NBP2 – NAP1-binding protein 2, Saccharomyces cerevisiae [Q12163]

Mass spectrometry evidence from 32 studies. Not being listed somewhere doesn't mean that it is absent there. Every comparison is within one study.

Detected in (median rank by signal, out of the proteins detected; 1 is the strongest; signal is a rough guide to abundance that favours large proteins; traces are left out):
* colonies: #1300 of 2500 (1 study)
* cultured cells: #1900 of 3900 (26 studies, middle half 1600 to 2300)

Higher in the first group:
* Saccharomyces cerevisiae anchor-away strain cells; Hsf1 depletion with Msn2/Msn4 deletion vs control strain, at 37 °C for 30 min: 2.2× (n=3)
* haploid Saccharomyces cerevisiae cells grown in SCD medium; prior heat shock vs no heat shock, 1 h glucose starvation: 2.1× (n=4)

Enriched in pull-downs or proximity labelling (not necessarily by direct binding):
* anti-GFP pull-downs from rapamycin-treated Saccharomyces cerevisiae cells; eGFP-Atg8 pull-down vs untagged control: 14× (n=4)

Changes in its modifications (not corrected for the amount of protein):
* S102 phosphorylation (Q12163): Saccharomyces cerevisiae cells grown in SD medium; heat shock vs exponential growth, both untreated: 3.1× higher (n=3)
* S102 phosphorylation (Q12163): Saccharomyces cerevisiae BY4741 cells; starvation vs exponential growth: 6.9× lower (n=2)
* S196 phosphorylation (Q12163): Saccharomyces cerevisiae cells grown in SD medium; 8 days of starvation vs exponential growth, both untreated: 1.9× lower (n=3)
* S196 phosphorylation (Q12163): Saccharomyces cerevisiae BY4741 cells; starvation vs exponential growth: 2.8× higher (n=2)
* S235 phosphorylation (Q12163): Saccharomyces cerevisiae BY4741 cells; starvation vs exponential growth: 1.8× higher (n=2)